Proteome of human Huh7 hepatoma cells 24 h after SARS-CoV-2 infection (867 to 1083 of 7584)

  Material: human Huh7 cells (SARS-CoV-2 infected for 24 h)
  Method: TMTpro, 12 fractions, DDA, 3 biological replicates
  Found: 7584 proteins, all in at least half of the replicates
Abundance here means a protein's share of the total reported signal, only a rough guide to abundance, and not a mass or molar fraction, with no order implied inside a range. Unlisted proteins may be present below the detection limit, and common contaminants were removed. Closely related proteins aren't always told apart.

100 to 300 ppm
ATP-binding cassette sub-family F member 2 (ABCF2); Palmitoyl-protein thioesterase ABHD10, mitochondrial (ABHD10); Acyl-coenzyme A thioesterase 1 (ACOT1); Acyl-CoA synthetase short-chain family member 3, mitochondrial (ACSS3); Alpha-adducin (ADD1); Adenylosuccinate lyase (ADSL); Anterior gradient protein 2 homolog (AGR2); Protein ELYS (AHCTF1); 4-trimethylaminobutyraldehyde dehydrogenase (ALDH9A1); AP-1 complex subunit beta-1 (AP1B1); AP-1 complex subunit gamma-1 (AP1G1); Adenine phosphoribosyltransferase (APRT); Rho GTPase-activating protein 5 (ARHGAP5); AT-rich interactive domain-containing protein 1A (ARID1A); ADP-ribosylation factor-like protein 6-interacting protein 1 (ARL6IP1); Actin-related protein 2/3 complex subunit 3 (ARPC3); Actin-related protein 2/3 complex subunit 4 (ARPC4); ATPase family AAA domain-containing protein 3A (ATAD3A); BAG family molecular chaperone regulator 2 (BAG2); Mitotic checkpoint protein BUB3 (BUB3); eIF5-mimic protein 1 (BZW2); Multifunctional protein CAD (CAD); Calpain-1 catalytic subunit (CAPN1); F-actin-capping protein subunit alpha-1 (CAPZA1); Coiled-coil domain-containing protein 86 (CCDC86); Parafibromin (CDC73); CCAAT/enhancer-binding protein zeta (CEBPZ); Clathrin light chain A (CLTA); Protein canopy homolog 2 (CNPY2).
COP9 signalosome complex subunit 4 (COPS4); COP9 signalosome complex subunit 6 (COPS6); Cytochrome c oxidase subunit 5A, mitochondrial (COX5A); Cleavage and polyadenylation specificity factor subunit 6 (CPSF6); Quinone oxidoreductase (CRYZ); Casein kinase II subunit alpha' (CSNK2A2); Beta-catenin-like protein 1 (CTNNBL1); Cathepsin B (CTSB); Cullin-1 (CUL1); Cytochrome c1, heme protein, mitochondrial (CYC1); Acyl-CoA-binding protein (DBI); L-xylulose reductase (DCXR); ATP-dependent RNA helicase DDX54 (DDX54); DnaJ homolog subfamily A member 2 (DNAJA2); DnaJ homolog subfamily C member 3 (DNAJC3); Deoxynucleotidyltransferase terminal-interacting protein 2 (DNTTIP2); Dolichol-phosphate mannosyltransferase subunit 1 (DPM1); Cytoplasmic dynein 1 light intermediate chain 1 (DYNC1LI1); 3-beta-hydroxysteroid-Delta(8),Delta(7)-isomerase (EBP); Enhancer of mRNA-decapping protein 4 (EDC4); Endothelial differentiation-related factor 1 (EDF1); Epidermal growth factor receptor (EGFR); Eukaryotic translation initiation factor 1A, X-chromosomal (EIF1AX); Eukaryotic translation initiation factor 3 subunit E (EIF3E); Eukaryotic translation initiation factor 3 subunit F (EIF3F); Eukaryotic translation initiation factor 3 subunit M (EIF3M); Eukaryotic translation initiation factor 5 (EIF5); Elongator complex protein 1 (ELP1); ER membrane protein complex subunit 1 (EMC1).
Epiplakin (EPPK1); Endoplasmic reticulum-Golgi intermediate compartment protein 1 (ERGIC1); ESF1 homolog (ESF1); Eukaryotic peptide chain release factor subunit 1 (ETF1); FAS-associated factor 2 (FAF2); Protein FAM151A (FAM151A); Fanconi anemia group I protein (FANCI); Peptidyl-prolyl cis-trans isomerase FKBP3 (FKBP3); Flotillin-1 (FLOT1); Fibronectin type III domain-containing protein 3B (FNDC3B); RNA-binding protein FXR1 (FXR1); H/ACA ribonucleoprotein complex subunit 1 (GAR1); Golgi-specific brefeldin A-resistance guanine nucleotide exchange factor 1 (GBF1); GMP synthase [glutamine-hydrolyzing] (GMPS); Guanine nucleotide-binding protein-like 3 (GNL3); N-acetylglucosamine-6-sulfatase (GNS); Golgin subfamily A member 4 (GOLGA4); Glyoxylate reductase/hydroxypyruvate reductase (GRHPR); G-rich sequence factor 1 (GRSF1); Glutamate-rich WD repeat-containing protein 1 (GRWD1); Glutathione synthetase (GSS); Glutathione S-transferase kappa 1 (GSTK1); Histone H1.10 (H1-10); Histone H2A.V (H2AZ2); Holocytochrome c-type synthase (HCCS); Histone deacetylase 2 (HDAC2); Beta-hexosaminidase subunit beta (HEXB); High mobility group protein B2 (HMGB2); Non-histone chromosomal protein HMG-17 (HMGN2).
Very-long-chain 3-oxoacyl-CoA reductase (HSD17B12); Protein HTATIP2 (HTATIP2); Isopentenyl-diphosphate Delta-isomerase 1 (IDI1); Importin-7 (IPO7); Ras GTPase-activating-like protein IQGAP2 (IQGAP2); Junction plakoglobin (JUP); Laminin subunit gamma-1 (LAMC1); La-related protein 1 (LARP1); Inner nuclear membrane protein Man1 (LEMD3); Galectin-3 (LGALS3); DNA ligase 3 (LIG3); Alpha-mannosidase 2 (MAN2A1); Methylcrotonoyl-CoA carboxylase beta chain, mitochondrial (MCCC2); Methylmalonyl-CoA mutase, mitochondrial (MMUT); Helicase MOV-10 (MOV10); 3-mercaptopyruvate sulfurtransferase (MPST); Large ribosomal subunit protein uL1m (MRPL1); Large ribosomal subunit protein uL11m (MRPL11); Large ribosomal subunit protein bL19m (MRPL19); Large ribosomal subunit protein bL28m (MRPL28); Large ribosomal subunit protein mL39 (MRPL39); Large ribosomal subunit protein mL45 (MRPL45); Small ribosomal subunit protein mS23 (MRPS23); Small ribosomal subunit protein mS27 (MRPS27); Small ribosomal subunit protein uS7m (MRPS7); DNA mismatch repair protein Msh2 (MSH2); DNA mismatch repair protein Msh6 (MSH6); Methylsterol monooxygenase 1 (MSMO1); Unconventional myosin-VI (MYO6).
Nucleosome assembly protein 1-like 1 (NAP1L1); Condensin complex subunit 1 (NCAPD2); Nuclear cap-binding protein subunit 1 (NCBP1); Nuclear receptor coactivator 5 (NCOA5); Cytochrome c oxidase subunit NDUFA4 (NDUFA4); NADH dehydrogenase [ubiquinone] iron-sulfur protein 3, mitochondrial (NDUFS3); NADH dehydrogenase [ubiquinone] flavoprotein 1, mitochondrial (NDUFV1); Nipped-B-like protein (NIPBL); Neurolysin, mitochondrial (NLN); Nucleolar protein 6 (NOL6); Cleavage and polyadenylation specificity factor subunit 5 (NUDT21); Nuclear pore complex protein Nup50 (NUP50); Dynamin-like GTPase OPA1, mitochondrial (OPA1); Polyadenylate-binding protein 2 (PABPN1); Phosphoribosylformylglycinamidine synthase (PFAS); Prefoldin subunit 2 (PFDN2); Membrane-associated progesterone receptor component 1 (PGRMC1); PHD finger protein 3 (PHF3); Phosphatidylinositol-binding clathrin assembly protein (PICALM); Multifunctional procollagen lysine hydroxylase and glycosyltransferase LH3 (PLOD3); Polymerase delta-interacting protein 2 (POLDIP2); Peptidyl-prolyl cis-trans isomerase D (PPID); Protein phosphatase 1G (PPM1G); Protein arginine N-methyltransferase 5 (PRMT5); U4/U6 small nuclear ribonucleoprotein Prp3 (PRPF3); U4/U6 small nuclear ribonucleoprotein Prp4 (PRPF4); Protein PRRC2A (PRRC2A); Prosaposin (PSAP); Proteasome subunit beta type-1 (PSMB1).
Proteasome subunit beta type-2 (PSMB2); Proteasome subunit beta type-5 (PSMB5); 26S proteasome regulatory subunit 8 (PSMC5); 26S proteasome non-ATPase regulatory subunit 14 (PSMD14); Proteasome activator complex subunit 1 (PSME1); Phosphoserine phosphatase (PSPH); Pyrroline-5-carboxylate reductase 2 (PYCR2); Glycogen phosphorylase, liver form (PYGL); Ras-related protein Rab-5C (RAB5C); Ras-related C3 botulinum toxin substrate 1 (RAC1); mRNA export factor RAE1 (RAE1); RNA-binding protein 10 (RBM10); RNA-binding protein 12 (RBM12); Splicing factor 45 (RBM17); RNA-binding protein 39 (RBM39); Replication factor C subunit 1 (RFC1); Replication factor C subunit 4 (RFC4); Ribonuclease inhibitor (RNH1); Large ribosomal subunit protein eL36 (RPL36); Small ribosomal subunit protein uS19 (RPS15); Small ribosomal subunit protein eS21 (RPS21); Ribosomal RNA processing protein 1 homolog A (RRP1); Histone deacetylase complex subunit SAP18 (SAP18); SAP domain-containing ribonucleoprotein (SARNP); Serine--tRNA ligase, cytoplasmic (SARS1); U4/U6.U5 tri-snRNP-associated protein 1 (SART1); Lysosome membrane protein 2 (SCARB2); Saccharopine dehydrogenase-like oxidoreductase (SCCPDH); Protein scribble homolog (SCRIB).
Vesicle-trafficking protein SEC22b (SEC22B); Protein transport protein Sec24C (SEC24C); Septin-2 (SEPTIN2); Protein SET (SET); Splicing factor 3A subunit 2 (SF3A2); Sphingosine-1-phosphate lyase 1 (SGPL1); Superkiller complex protein 8 (SKIC8); Metal cation symporter ZIP14 (SLC39A14); SAFB-like transcription modulator (SLTM); SWI/SNF-related matrix-associated actin-dependent regulator of chromatin subfamily A member 1 (SMARCA1); SWI/SNF complex subunit SMARCC1 (SMARCC1); U5 small nuclear ribonucleoprotein 40 kDa protein (SNRNP40); U2 small nuclear ribonucleoprotein A' (SNRPA1); Small nuclear ribonucleoprotein G (SNRPG); SNW domain-containing protein 1 (SNW1); Superoxide dismutase [Cu-Zn] (SOD1); Signal peptidase complex subunit 1 (SPCS1); Sequestosome-1 (SQSTM1); Transcription elongation factor SPT5 (SUPT5H); Tubulin-specific chaperone A (TBCA); Transducin beta-like protein 2 (TBL2); TRPM8 channel-associated factor 1 (TCAF1); THO complex subunit 1 (THOC1); Transmembrane emp24 domain-containing protein 2 (TMED2); Transmembrane emp24 domain-containing protein 7 (TMED7); Transmembrane protein 33 (TMEM33); Transmembrane protein 43 (TMEM43); Targeting protein for Xklp2 (TPX2); Elongation factor Ts, mitochondrial (TSFM).
Twinfilin-1 (TWF1); Thioredoxin (TXN); Splicing factor U2AF 35 kDa subunit (U2AF1); E3 ubiquitin-protein ligase UBR4 (UBR4); UTP--glucose-1-phosphate uridylyltransferase (UGP2); Uridine 5'-monophosphate synthase (UMPS); Ubiquitin carboxyl-terminal hydrolase 10 (USP10); Vacuolar protein sorting-associated protein 35 (VPS35); WD repeat-containing protein 82 (WDR82); Exportin-5 (XPO5); YLP motif-containing protein 1 (YLPM1); 14-3-3 protein gamma (YWHAG); 14-3-3 protein theta (YWHAQ); Zinc finger CCCH-type antiviral protein 1 (ZC3HAV1).